Protein abundance in mouse left ventricle from wild-type and db/db mice

Left ventricles were taken from six-month-old C57BL/6J mice, some of them db/db mutants that lack a functional leptin receptor and develop obesity, type 2 diabetes and diabetic cardiomyopathy. Each sample combines one wild-type and one db/db ventricle, labelled with light or heavy formaldehyde (dimethyl labelling), and was analysed by shotgun LC-MS/MS. The ranking therefore describes left-ventricular tissue in general, not either genotype alone.

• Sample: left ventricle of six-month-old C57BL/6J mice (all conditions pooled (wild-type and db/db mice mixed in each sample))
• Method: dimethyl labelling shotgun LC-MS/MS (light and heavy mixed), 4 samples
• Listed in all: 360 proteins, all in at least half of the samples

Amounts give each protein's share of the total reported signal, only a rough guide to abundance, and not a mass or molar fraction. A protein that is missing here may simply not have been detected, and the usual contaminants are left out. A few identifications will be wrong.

1. Fabp3 (Fatty acid-binding protein, heart)	73000 ppm
2. Ldhb (L-lactate dehydrogenase B chain)	63000 ppm
3. Mdh2 (Malate dehydrogenase, mitochondrial)	60000 ppm
4. Hba (Hemoglobin subunit alpha)	52000 ppm
5. Hbb-bs (Beta-globin)	38000 ppm
6. Mdh1 (Malate dehydrogenase, cytoplasmic)	37000 ppm
7. Etfb (Electron transfer flavoprotein subunit beta)	36000 ppm
8. Acadm (Medium-chain specific acyl-CoA dehydrogenase, mitochondrial)	27000 ppm
9. Acaa2 (3-ketoacyl-CoA thiolase, mitochondrial)	25000 ppm
10. Etfa (Electron transfer flavoprotein subunit alpha, mitochondrial)	21000 ppm
11. Aco2 (Aconitate hydratase, mitochondrial)	18000 ppm
12. Hadh (Hydroxyacyl-coenzyme A dehydrogenase, mitochondrial)	17000 ppm
13. Cs (Citrate synthase, mitochondrial)	17000 ppm
14. Mb (Myoglobin)	15000 ppm
15. Cryab (Alpha-crystallin B chain)	15000 ppm
16. Ogdh (2-oxoglutarate dehydrogenase complex component E1)	14000 ppm
17. Idh2 (Isocitrate dehydrogenase [NADP], mitochondrial)	13000 ppm
18. Alb (Albumin)	13000 ppm
19. Pkm (Pyruvate kinase PKM)	11000 ppm
20. Ldha (L-lactate dehydrogenase A chain)	11000 ppm
21. Got1 (Aspartate aminotransferase, cytoplasmic)	11000 ppm
22. Fh (Fumarate hydratase, mitochondrial)	9800 ppm
23. Oxct1 (Succinyl-CoA:3-ketoacid coenzyme A transferase 1, mitochondrial)	9800 ppm
24. Acat1 (Acetyl-CoA acetyltransferase, mitochondrial)	9400 ppm
25. Atp5f1b (ATP synthase F(1) complex catalytic subunit beta, mitochondrial)	9200 ppm
26. Prdx5 (Peroxiredoxin-5, mitochondrial)	9100 ppm
27. Sucla2 (Succinate--CoA ligase [ADP-forming] subunit beta, mitochondrial)	8700 ppm
28. Hadha (Trifunctional enzyme subunit alpha, mitochondrial)	8600 ppm
29. Acadl (Long-chain specific acyl-CoA dehydrogenase, mitochondrial)	7700 ppm
30. Idh3b (Isocitrate dehydrogenase)	7500 ppm
31. Eno3 (Beta-enolase)	6900 ppm
32. Eci1 (Enoyl-CoA delta isomerase 1, mitochondrial)	6900 ppm
33. Acta1/Actc1/Acta2/… (Actin, alpha skeletal muscle)	6800 ppm
34. Prdx6 (Peroxiredoxin-6)	6600 ppm
35. Hspd1 (60 kDa heat shock protein, mitochondrial)	6600 ppm
36. Acadvl (Very long-chain specific acyl-CoA dehydrogenase, mitochondrial)	6400 ppm
37. Ak1 (Adenylate kinase isoenzyme 1)	6400 ppm
38. Pgk1 (Phosphoglycerate kinase 1)	6100 ppm
39. Dlat (Dihydrolipoyllysine-residue acetyltransferase component of pyruvate dehydrogenase complex, mitochondrial)	6000 ppm
40. Pygm (Glycogen phosphorylase, muscle form)	6000 ppm
41. Dld (Dihydrolipoyl dehydrogenase, mitochondrial)	6000 ppm
42. Tf (Serotransferrin)	6000 ppm
43. Hspe1 (10 kDa heat shock protein, mitochondrial)	5900 ppm
44. Ckmt2 (Creatine kinase S-type, mitochondrial)	5500 ppm
45. Acot2/Acot1 (Acyl-coenzyme A thioesterase 2, mitochondrial)	5500 ppm
46. Tufm (Elongation factor Tu, mitochondrial)	5400 ppm
47. Aldh6a1 (Methylmalonate-semialdehyde/malonate-semialdehyde dehydrogenase [acylating], mitochondrial)	5400 ppm
48. Pdha1 (Pyruvate dehydrogenase E1 component subunit alpha, somatic form, mitochondrial)	4900 ppm
49. Got2 (Aspartate aminotransferase, mitochondrial)	4700 ppm
50. Echs1 (Enoyl-CoA hydratase, mitochondrial)	4400 ppm, seen in 3 of 4
51. Dlst (Dihydrolipoyllysine-residue succinyltransferase component of 2-oxoglutarate dehydrogenase complex, mitochondrial)	4300 ppm
52. Atp5f1a (ATP synthase F(1) complex subunit alpha, mitochondrial)	4300 ppm
53. Atp2a2 (Sarcoplasmic/endoplasmic reticulum calcium ATPase 2)	4100 ppm
54. Sod2 (Superoxide dismutase [Mn], mitochondrial)	4000 ppm, seen in 3 of 4
55. Hibch (3-hydroxyisobutyryl-CoA hydrolase, mitochondrial)	3900 ppm
56. Prdx3 (Thioredoxin-dependent peroxide reductase, mitochondrial)	3900 ppm
57. Cycs (Cytochrome c, somatic)	3800 ppm
58. Acot13 (Acyl-coenzyme A thioesterase 13)	3600 ppm
59. Eef1a2 (Elongation factor 1-alpha 2)	3600 ppm
60. Acads (Short-chain specific acyl-CoA dehydrogenase, mitochondrial)	3100 ppm
61. Gapdh (Glyceraldehyde-3-phosphate dehydrogenase)	3100 ppm
62. Serpina3k (Serine protease inhibitor A3K)	3100 ppm
63. Ttr (Transthyretin)	3100 ppm
64. Gpi (Glucose-6-phosphate isomerase)	3000 ppm
65. Pdhb (Pyruvate dehydrogenase E1 component subunit beta, mitochondrial)	3000 ppm
66. Prdx2 (Peroxiredoxin-2)	3000 ppm
67. Gstm1 (Glutathione S-transferase Mu 1)	3000 ppm
68. Slc25a4 (ADP/ATP translocase 1)	2800 ppm
69. Prdx1 (Peroxiredoxin-1)	2700 ppm
70. Idh3g (Isocitrate dehydrogenase [NAD] subunit gamma 1, mitochondrial)	2700 ppm
71. Ephx2 (Bifunctional epoxide hydrolase 2)	2600 ppm
72. Ces1c (Carboxylesterase 1C)	2600 ppm
73. Aldh2 (Aldehyde dehydrogenase, mitochondrial)	2500 ppm
74. Pccb (Propionyl-CoA carboxylase beta chain, mitochondrial)	2400 ppm
75. Nme2/Nme1 (Nucleoside diphosphate kinase B)	2400 ppm
76. Crat (Carnitine O-acetyltransferase)	2400 ppm
77. Ttn (Titin)	2300 ppm
78. Decr1 (2,4-dienoyl-CoA reductase [(3E)-enoyl-CoA-producing], mitochondrial)	2200 ppm
79. Ahnak (AHNAK nucleoprotein)	2100 ppm
80. Pzp (Pregnancy zone protein)	2100 ppm
81. Ivd (Isovaleryl-CoA dehydrogenase, mitochondrial)	2100 ppm
82. Anxa6 (Annexin A6)	2000 ppm
83. Pgam2 (Phosphoglycerate mutase 2)	1900 ppm, seen in 3 of 4
84. Ywhae (14-3-3 protein epsilon)	1900 ppm
85. Pygb (Glycogen phosphorylase, brain form)	1900 ppm
86. Pgm1 (Phosphoglucomutase-1)	1900 ppm
87. Ckm (Creatine kinase M-type)	1800 ppm
88. Aldh4a1 (Delta-1-pyrroline-5-carboxylate dehydrogenase, mitochondrial)	1800 ppm
89. Myom2 (Myomesin 2)	1700 ppm
90. Park7 (Parkinson disease protein 7 homolog)	1700 ppm
91. Vdac1 (Non-selective voltage-gated ion channel VDAC1)	1700 ppm
92. Hsp90ab1 (Heat shock protein HSP 90-beta)	1700 ppm
93. Hspa8/Hspa2 (Heat shock cognate 71 kDa protein)	1600 ppm
94. Ldb3 (LIM domain-binding protein 3)	1600 ppm
95. Clybl (Citramalyl-CoA lyase, mitochondrial)	1600 ppm
96. C1qbp (Complement component 1 Q subcomponent-binding protein, mitochondrial)	1600 ppm
97. Ywhag (14-3-3 protein gamma)	1600 ppm, seen in 3 of 4
98. Fabp4 (Fatty acid-binding protein, adipocyte)	1500 ppm
99. Naca (Nascent polypeptide-associated complex subunit alpha, muscle-specific form)	1400 ppm
100. Adss1 (Adenylosuccinate synthetase isozyme 1)	1400 ppm
101. Vcp (Transitional endoplasmic reticulum ATPase)	1400 ppm
102. Pebp1 (Phosphatidylethanolamine-binding protein 1)	1400 ppm
103. Tuba1c/Tuba1a/Tuba1b (Tubulin alpha-1C chain)	1300 ppm
104. Pfn1 (Profilin-1)	1300 ppm
105. Hadhb (Trifunctional enzyme subunit beta, mitochondrial)	1300 ppm
106. Dhrs4 (Dehydrogenase/reductase SDR family member 4)	1300 ppm
107. Tubb4b/Tubb4a (Tubulin beta-4B chain)	1300 ppm
108. Hspb1 (Heat shock protein beta-1)	1300 ppm
109. Aldoa (Fructose-bisphosphate aldolase A)	1300 ppm
110. Glud1 (Glutamate dehydrogenase 1, mitochondrial)	1200 ppm
111. Ech1 (Delta(3,5)-Delta(2,4)-dienoyl-CoA isomerase, mitochondrial)	1200 ppm
112. Gdi2 (Rab GDP dissociation inhibitor beta)	1200 ppm
113. Fth1 (Ferritin heavy chain)	1200 ppm
114. Nqo1 (NAD(P)H dehydrogenase [quinone] 1)	1100 ppm, seen in 3 of 4
115. Sod1 (Superoxide dismutase [Cu-Zn])	1100 ppm
116. Esd (S-formylglutathione hydrolase)	1100 ppm
117. Eci3/Eci2 (Enoyl-CoA delta isomerase 3, peroxisomal)	1100 ppm, seen in 3 of 4
118. Map4 (Microtubule-associated protein 4)	1000 ppm
119. Mccc1 (Methylcrotonoyl-CoA carboxylase subunit alpha, mitochondrial)	1000 ppm
120. Grpel1 (GrpE protein homolog 1, mitochondrial)	1000 ppm
121. Uba1/Uba1y (Ubiquitin-like modifier-activating enzyme 1)	1000 ppm
122. Gstm2 (Glutathione S-transferase Mu 2)	980 ppm
123. Ugp2 (UTP--glucose-1-phosphate uridylyltransferase)	960 ppm, seen in 3 of 4
124. Acss1 (Acetyl-coenzyme A synthetase 2-like, mitochondrial)	950 ppm
125. Hibadh (3-hydroxyisobutyrate dehydrogenase, mitochondrial)	930 ppm
126. Mug1/Mug2 (Murinoglobulin-1)	920 ppm
127. Grhpr (Glyoxylate reductase/hydroxypyruvate reductase)	910 ppm
128. Uqcrb (Cytochrome b-c1 complex subunit 7)	900 ppm
129. Pfkm (ATP-dependent 6-phosphofructokinase, muscle type)	870 ppm
130. Gstk1 (Glutathione S-transferase kappa 1)	870 ppm
131. Suclg2 (Succinate--CoA ligase [GDP-forming] subunit beta, mitochondrial)	860 ppm
132. Atp5f1c (ATP synthase F(1) complex subunit gamma, mitochondrial)	860 ppm
133. Glrx3 (Glutaredoxin-3)	840 ppm
134. Hmgcl (Hydroxymethylglutaryl-CoA lyase, mitochondrial)	820 ppm
135. Hspb6 (Heat shock protein beta-6)	800 ppm, seen in 3 of 4
136. Pdhx (Pyruvate dehydrogenase protein X component, mitochondrial)	780 ppm
137. Myl3 (Myosin light chain 3)	710 ppm
138. Qdpr (Dihydropteridine reductase)	700 ppm, seen in 3 of 4
139. Glod4 (Glyoxalase domain-containing protein 4)	700 ppm
140. Nampt (Nicotinamide phosphoribosyltransferase)	690 ppm
141. Dstn (Destrin)	680 ppm
142. Ywhaz (14-3-3 protein zeta/delta)	660 ppm
143. Srl (Sarcalumenin)	660 ppm
144. Myom1 (Myomesin-1)	660 ppm
145. Lrpprc (Leucine-rich PPR motif-containing protein, mitochondrial)	660 ppm
146. Ppia (Peptidyl-prolyl cis-trans isomerase A)	650 ppm, seen in 2 of 4
147. H1-2 (Histone H1.2)	640 ppm
148. Mmut (Methylmalonyl-CoA mutase, mitochondrial)	640 ppm
149. Ces1d (Carboxylesterase 1D)	630 ppm
150. Hspa5 (Endoplasmic reticulum chaperone BiP)	620 ppm
151. Lonp1 (Lon protease homolog, mitochondrial)	610 ppm
152. Anxa2 (Annexin A2)	600 ppm
153. P4hb (Protein disulfide-isomerase)	600 ppm
154. Ndufv1 (NADH dehydrogenase [ubiquinone] flavoprotein 1, mitochondrial)	580 ppm, seen in 3 of 4
155. Ppp2r1a (Serine/threonine-protein phosphatase 2A 65 kDa regulatory subunit A alpha isoform)	560 ppm
156. Ctsd (Cathepsin D)	560 ppm, seen in 3 of 4
157. Tgm2 (Protein-glutamine gamma-glutamyltransferase 2)	550 ppm
158. Bag3 (BAG family molecular chaperone regulator 3)	540 ppm
159. Casq2 (Calsequestrin-2)	530 ppm
160. Cfl1 (Cofilin-1)	520 ppm
161. Mtco2 (Cytochrome c oxidase subunit 2)	510 ppm
162. Rps7 (Small ribosomal subunit protein eS7)	510 ppm
163. C3 (Complement C3)	510 ppm
164. Gcdh (Glutaryl-CoA dehydrogenase, mitochondrial)	490 ppm
165. Selenbp2/Selenbp1 (Selenium-binding protein 2)	490 ppm
166. Aldh5a1 (Succinate-semialdehyde dehydrogenase, mitochondrial)	480 ppm
167. Hsd17b10 (3-hydroxyacyl-CoA dehydrogenase type-2)	450 ppm, seen in 3 of 4
168. Mpi (Mannose-6-phosphate isomerase)	440 ppm, seen in 3 of 4
169. Fahd1 (Oxaloacetate tautomerase FAHD1, mitochondrial)	430 ppm
170. Ak2 (Adenylate kinase 2, mitochondrial)	430 ppm, seen in 3 of 4
171. Echdc3 (Enoyl-CoA hydratase domain-containing protein 3, mitochondrial)	430 ppm
172. Npepps (Puromycin-sensitive aminopeptidase)	430 ppm
173. Serpina1c/Serpina1a/Serpina1d/… (Alpha-1-antitrypsin 1-3)	420 ppm
174. Gfm1 (Elongation factor G, mitochondrial)	420 ppm
175. Kng1 (Kininogen-1)	410 ppm, seen in 3 of 4
176. Gatd3 (Glutamine amidotransferase-like class 1 domain-containing protein 3, mitochondrial)	400 ppm
177. Atp1a1/Atp4a/Atp1a3/… (Sodium/potassium-transporting ATPase subunit alpha-1)	400 ppm, seen in 3 of 4
178. Anxa5 (Annexin A5)	400 ppm
179. Slc25a11 (Mitochondrial 2-oxoglutarate/malate carrier protein)	380 ppm, seen in 3 of 4
180. Rps2 (Small ribosomal subunit protein uS5)	380 ppm
181. Vdac2 (Non-selective voltage-gated ion channel VDAC2)	380 ppm, seen in 3 of 4
182. Psma5 (Proteasome subunit alpha type-5)	380 ppm, seen in 3 of 4
183. Fgf1 (Fibroblast growth factor 1)	370 ppm
184. Tpi1 (Triosephosphate isomerase)	370 ppm
185. Gyg1 (Glycogenin-1)	360 ppm
186. Psmd2 (26S proteasome non-ATPase regulatory subunit 2)	360 ppm
187. Dbt (Lipoamide acyltransferase component of branched-chain alpha-keto acid dehydrogenase complex, mitochondrial)	360 ppm
188. Hspa9 (Stress-70 protein, mitochondrial)	350 ppm
189. Cp (Ceruloplasmin)	340 ppm
190. Vcl (Vinculin)	340 ppm
191. Mccc2 (Methylcrotonoyl-CoA carboxylase beta chain, mitochondrial)	330 ppm, seen in 3 of 4
192. Slc25a3 (Solute carrier family 25 member 3)	320 ppm
193. Suclg1 (Succinate--CoA ligase [ADP/GDP-forming] subunit alpha, mitochondrial)	320 ppm
194. Serpinc1 (Antithrombin-III)	320 ppm
195. Idh3a (Isocitrate dehydrogenase [NAD] subunit alpha, mitochondrial)	320 ppm
196. Hdhd2 (Haloacid dehalogenase-like hydrolase domain-containing protein 2)	320 ppm
197. Ahcy (Adenosylhomocysteinase)	310 ppm
198. Nit2 (Omega-amidase NIT2)	310 ppm
199. Phpt1 (14 kDa phosphohistidine phosphatase)	310 ppm
200. Trim72 (Tripartite motif-containing protein 72)	310 ppm
201. Psmc5 (26S proteasome regulatory subunit 8)	310 ppm
202. Rab1b (Ras-related protein Rab-1B)	300 ppm, seen in 3 of 4
203. Idh1 (Isocitrate dehydrogenase [NADP] cytoplasmic)	300 ppm, seen in 3 of 4
204. Slc25a5 (ADP/ATP translocase 2)	300 ppm
205. Pm20d2 (Xaa-Arg dipeptidase)	300 ppm, seen in 3 of 4
206. H1-4 (Histone H1.4)	290 ppm, seen in 3 of 4
207. Iars2 (Isoleucine--tRNA ligase, mitochondrial)	290 ppm
208. Psmb3 (Proteasome subunit beta type-3)	280 ppm
209. Me1 (NADP-dependent malic enzyme)	280 ppm
210. Mybpc3 (Myosin-binding protein C, cardiac-type)	280 ppm
211. Znfx1 (NFX1-type zinc finger-containing protein 1)	270 ppm, seen in 3 of 4
212. Pgp (Glycerol-3-phosphate phosphatase)	270 ppm
213. Pdk2 ([Pyruvate dehydrogenase (acetyl-transferring)] kinase isozyme 2, mitochondrial)	270 ppm
214. Eef2 (Elongation factor 2)	270 ppm
215. Pcca (Propionyl-CoA carboxylase alpha chain, mitochondrial)	260 ppm, seen in 3 of 4
216. Rtn4ip1 (NAD(P)H oxidoreductase RTN4IP1, mitochondrial)	260 ppm
217. Ttc3 (E3 ubiquitin-protein ligase TTC3)	260 ppm
218. Eef1g (Elongation factor 1-gamma)	260 ppm
219. Hrc (Histidine rich calcium binding protein)	250 ppm, seen in 3 of 4
220. Mrrf (Ribosome-recycling factor, mitochondrial)	250 ppm
221. Atic (Bifunctional purine biosynthesis protein ATIC)	250 ppm
222. Isoc1 (Isochorismatase domain-containing protein 1)	250 ppm
223. Serpinb6 (Serpin B6)	240 ppm
224. Ube2n (Ubiquitin-conjugating enzyme E2 N)	240 ppm
225. Psmc1 (26S proteasome regulatory subunit 4)	240 ppm
226. Cavin1 (Caveolae-associated protein 1)	240 ppm
227. Rpl4 (Large ribosomal subunit protein uL4)	230 ppm, seen in 3 of 4
228. Acaa1a/Acaa1b (3-ketoacyl-CoA thiolase A, peroxisomal)	230 ppm, seen in 3 of 4
229. Acox1 (Peroxisomal acyl-coenzyme A oxidase 1)	230 ppm
230. Anp32a (Acidic leucine-rich nuclear phosphoprotein 32 family member A)	220 ppm, seen in 3 of 4
231. Pmpca (Mitochondrial-processing peptidase subunit alpha)	220 ppm
232. Ndufs2 (NADH dehydrogenase [ubiquinone] iron-sulfur protein 2, mitochondrial)	220 ppm, seen in 3 of 4
233. Psmc3 (26S proteasome regulatory subunit 6A)	220 ppm
234. Hsp90b1 (Endoplasmin)	220 ppm
235. Ighg3 (Ig gamma-3 chain C region)	210 ppm, seen in 3 of 4
236. Acad10 (Acyl-CoA dehydrogenase family member 10)	210 ppm, seen in 3 of 4
237. Hp (Haptoglobin)	210 ppm
238. Lta4h (Leukotriene A-4 hydrolase)	210 ppm
239. Flnc (Filamin-C)	210 ppm
240. Tagln (Transgelin)	200 ppm
241. Serpinb6b (NK13)	190 ppm
242. Akr1b1 (Aldo-keto reductase family 1 member B1)	190 ppm, seen in 2 of 4
243. Atp5mf (ATP synthase F(0) complex subunit f, mitochondrial)	190 ppm, seen in 3 of 4
244. Tkt (Transketolase)	190 ppm, seen in 3 of 4
245. Gys1 (Glycogen [starch] synthase, muscle)	190 ppm
246. Sdha (Succinate dehydrogenase [ubiquinone] flavoprotein subunit, mitochondrial)	190 ppm
247. Tacc2 (Transforming, acidic coiled-coil containing protein 2)	180 ppm, seen in 3 of 4
248. Slc25a20 (Mitochondrial carnitine/acylcarnitine carrier protein)	180 ppm, seen in 3 of 4
249. Psme1 (Proteasome activator complex subunit 1)	170 ppm, seen in 3 of 4
250. Rps20 (Small ribosomal subunit protein uS10)	170 ppm, seen in 3 of 4
251. Atp5pb (ATP synthase peripheral stalk subunit b, mitochondrial)	170 ppm, seen in 3 of 4
252. Hnrnpk (Heterogeneous nuclear ribonucleoprotein K)	170 ppm, seen in 3 of 4
253. Smyd1 (Histone-lysine N-methyltransferase Smyd1)	170 ppm
254. Ncl (Nucleolin)	160 ppm
255. Gpd1l (Glycerol-3-phosphate dehydrogenase 1-like protein)	160 ppm, seen in 3 of 4
256. Gsto1 (Glutathione S-transferase omega-1)	160 ppm, seen in 2 of 4
257. Cct8 (T-complex protein 1 subunit theta)	160 ppm
258. Rpl5 (Large ribosomal subunit protein uL18)	160 ppm, seen in 3 of 4
259. Hk2 (Hexokinase-2)	160 ppm
260. Cat (Catalase)	150 ppm
261. Psmc2 (26S proteasome regulatory subunit 7)	150 ppm, seen in 3 of 4
262. Cct2 (T-complex protein 1 subunit beta)	150 ppm
263. Wdr1 (WD repeat-containing protein 1)	150 ppm, seen in 3 of 4
264. Pdia3 (Protein disulfide-isomerase A3)	140 ppm
265. Akr1a1 (Aldo-keto reductase family 1 member A1)	140 ppm
266. Adsl (Adenylosuccinate lyase)	140 ppm, seen in 3 of 4
267. Rpl10a (Large ribosomal subunit protein uL1)	140 ppm, seen in 3 of 4
268. Clic4 (Chloride intracellular channel protein 4)	130 ppm
269. Usp5 (Ubiquitin carboxyl-terminal hydrolase 5)	130 ppm
270. Cndp2 (Cytosolic non-specific dipeptidase)	130 ppm
271. Prkar2a (cAMP-dependent protein kinase type II-alpha regulatory subunit)	130 ppm
272. Acsf2 (Medium-chain acyl-CoA ligase ACSF2, mitochondrial)	130 ppm
273. Gbe1 (1,4-alpha-glucan-branching enzyme)	120 ppm
274. Pmm2 (Phosphomannomutase 2)	120 ppm, seen in 3 of 4
275. Fkbp4 (Peptidyl-prolyl cis-trans isomerase FKBP4)	120 ppm
276. Slc25a13 (Electrogenic aspartate/glutamate antiporter SLC25A13, mitochondrial)	120 ppm
277. Lap3 (Cytosol aminopeptidase)	120 ppm, seen in 3 of 4
278. Akr1e2 (1,5-anhydro-D-fructose reductase)	120 ppm, seen in 3 of 4
279. Scrn3 (Secernin-3)	110 ppm
280. Ndufs1 (NADH-ubiquinone oxidoreductase 75 kDa subunit, mitochondrial)	110 ppm, seen in 3 of 4
281. Nipsnap2 (Protein NipSnap homolog 2)	110 ppm, seen in 3 of 4
282. Dhdh (Trans-1,2-dihydrobenzene-1,2-diol dehydrogenase)	100 ppm
283. Cryz (Quinone oxidoreductase)	100 ppm
284. Psmd11 (26S proteasome non-ATPase regulatory subunit 11)	98 ppm
285. Rps4x (Small ribosomal subunit protein eS4)	98 ppm, seen in 3 of 4
286. Cltc (Clathrin heavy chain 1)	98 ppm, seen in 3 of 4
287. Hsdl2 (Hydroxysteroid dehydrogenase-like protein 2)	97 ppm
288. Tuba8 (Tubulin alpha-8 chain)	94 ppm
289. Ppa2 (Inorganic pyrophosphatase 2, mitochondrial)	94 ppm, seen in 3 of 4
290. Txlnb (Beta-taxilin)	92 ppm, seen in 3 of 4
291. Znf280d/Znf280c (Zinc finger protein 280D)	91 ppm, seen in 3 of 4
292. Calu (Calumenin)	90 ppm, seen in 3 of 4
293. Psmc4 (26S proteasome regulatory subunit 6B)	90 ppm
294. Pitrm1 (Presequence protease, mitochondrial)	81 ppm, seen in 3 of 4
295. Ndrg2 (Protein NDRG2)	78 ppm, seen in 3 of 4
296. F13a1 (Coagulation factor XIII A chain)	75 ppm, seen in 3 of 4
297. Cfb (Complement factor B)	73 ppm, seen in 3 of 4
298. Galm (Galactose mutarotase)	72 ppm, seen in 2 of 4
299. Gars1 (Glycine--tRNA ligase)	68 ppm
300. Nfs1 (Cysteine desulfurase)	66 ppm, seen in 3 of 4
301. Ddb1 (DNA damage-binding protein 1)	66 ppm, seen in 3 of 4
302. Cox4i1 (Cytochrome c oxidase subunit 4 isoform 1, mitochondrial)	66 ppm, seen in 3 of 4
303. Txn (Thioredoxin)	65 ppm
304. Cavin4 (Caveolae-associated protein 4)	64 ppm
305. Ak4 (Adenylate kinase 4, mitochondrial)	62 ppm, seen in 3 of 4
306. Grb2 (Growth factor receptor-bound protein 2)	59 ppm, seen in 3 of 4
307. Cpox (Oxygen-dependent coproporphyrinogen-III oxidase, mitochondrial)	59 ppm, seen in 3 of 4
308. Serbp1 (SERPINE1 mRNA-binding protein 1)	58 ppm, seen in 3 of 4
309. Fam162a (Protein FAM162A)	58 ppm
310. Ighg2b (Immunoglobulin heavy constant gamma 2B)	58 ppm, seen in 3 of 4
311. Sptan1 (Spectrin alpha chain, non-erythrocytic 1)	57 ppm, seen in 3 of 4
312. Sorbs2 (Sorbin and SH3 domain-containing protein 2)	57 ppm, seen in 2 of 4
313. Ckb (Creatine kinase B-type)	55 ppm, seen in 3 of 4
314. Actg1/Actb (Actin, cytoplasmic 2)	55 ppm, seen in 3 of 4
315. Tpp2 (Tripeptidyl-peptidase 2)	54 ppm
316. Itih4 (Inter alpha-trypsin inhibitor, heavy chain 4)	53 ppm, seen in 3 of 4
317. Eml2 (Echinoderm microtubule-associated protein-like 2)	50 ppm, seen in 3 of 4
318. Calm3/Calm2/Calm1/… (Calmodulin-3)	49 ppm, seen in 3 of 4
319. Adh1 (Alcohol dehydrogenase 1)	47 ppm
320. Rps11 (Small ribosomal subunit protein uS17)	46 ppm, seen in 3 of 4
321. Slc25a12 (Electrogenic aspartate/glutamate antiporter SLC25A12, mitochondrial)	45 ppm, seen in 3 of 4
322. Gsta4 (Glutathione S-transferase A4)	44 ppm, seen in 2 of 4
323. Anxa1 (Annexin A1)	42 ppm, seen in 3 of 4
324. Kars1 (Lysine--tRNA ligase)	40 ppm, seen in 3 of 4
325. Pgm5 (Phosphoglucomutase-like protein 5)	40 ppm, seen in 3 of 4
326. Tpm1 (Tropomyosin alpha-1 chain)	39 ppm, seen in 3 of 4
327. Rab11a/Rab11b (Ras-related protein Rab-11A)	38 ppm, seen in 2 of 4
328. Nebl (Nebulette)	38 ppm
329. Eef1d (Elongation factor 1-delta)	37 ppm, seen in 3 of 4
330. Csrp3 (Cysteine and glycine-rich protein 3)	35 ppm, seen in 3 of 4
331. Cfl2 (Cofilin-2)	35 ppm, seen in 3 of 4
332. Borcs8 (BLOC-1-related complex subunit 8)	35 ppm, seen in 3 of 4
333. Pfkl (ATP-dependent 6-phosphofructokinase, liver type)	35 ppm, seen in 2 of 4
334. Psmb7 (Proteasome subunit beta type-7)	34 ppm, seen in 3 of 4
335. Ndufs3 (NADH dehydrogenase [ubiquinone] iron-sulfur protein 3, mitochondrial)	32 ppm, seen in 3 of 4
336. Rmdn1 (Regulator of microtubule dynamics protein 1)	32 ppm, seen in 3 of 4
337. Eno1/Eno2 (Alpha-enolase)	31 ppm, seen in 3 of 4
338. Fah (Fumarylacetoacetase)	30 ppm, seen in 2 of 4
339. Ehd1/Ehd3/Ehd4 (EH domain-containing protein 1)	30 ppm
340. Adprhl1 (Inactive ADP-ribosyltransferase ARH2)	28 ppm, seen in 3 of 4
341. Opa1 (Dynamin-like GTPase OPA1, mitochondrial)	27 ppm, seen in 3 of 4
342. Clu (Clusterin)	26 ppm, seen in 3 of 4
343. Msra (Mitochondrial peptide methionine sulfoxide reductase)	25 ppm
344. Aco1 (Cytoplasmic aconitate hydratase)	24 ppm, seen in 2 of 4
345. Vwa8 (von Willebrand factor A domain-containing protein 8)	24 ppm, seen in 2 of 4
346. Adk (Adenosine kinase)	22 ppm, seen in 3 of 4
347. Mtnd4 (NADH-ubiquinone oxidoreductase chain 4)	21 ppm, seen in 2 of 4
348. Mthfd1 (C-1-tetrahydrofolate synthase, cytoplasmic)	21 ppm, seen in 2 of 4
349. Cct5 (T-complex protein 1 subunit epsilon)	20 ppm, seen in 2 of 4
350. Clip1 (CAP-GLY domain containing linker protein 1)	18 ppm, seen in 2 of 4
351. Cox5a (Cytochrome c oxidase subunit 5A, mitochondrial)	17 ppm, seen in 3 of 4
352. Obscn (Obscurin)	16 ppm, seen in 3 of 4
353. Ryr2 (Ryanodine receptor 2)	16 ppm, seen in 2 of 4
354. Flna (Filamin-A)	13 ppm, seen in 2 of 4
355. Necab2 (N-terminal EF-hand calcium-binding protein 2)	13 ppm, seen in 2 of 4
356. Pdpr (Pyruvate dehydrogenase phosphatase regulatory subunit, mitochondrial)	11 ppm, seen in 2 of 4
357. Actr2 (Actin-related protein 2)	5.7 ppm, seen in 2 of 4
358. Pabir1 (P2R1A-PPP2R2A-interacting phosphatase regulator 1)	4.8 ppm, seen in 2 of 4
359. Tnnt2 (Troponin T, cardiac muscle)	2.2 ppm, seen in 2 of 4
360. Eif3h (Eukaryotic translation initiation factor 3 subunit H)	1.4 ppm, seen in 3 of 4

Proteins of fatty acid oxidation and the citric acid cycle dominate the top, including Fabp3, Acadm, Acaa2, Hadh, the electron transfer flavoprotein subunits, Mdh2 and citrate synthase, alongside myoglobin; this fits the heart's reliance on fatty acids for fuel. Hemoglobin, albumin and serotransferrin come from blood retained in the tissue. Sarcomeric proteins rank lower than expected for cardiac muscle, with troponin T at a very low share, so the extraction or identification probably favoured soluble metabolic proteins.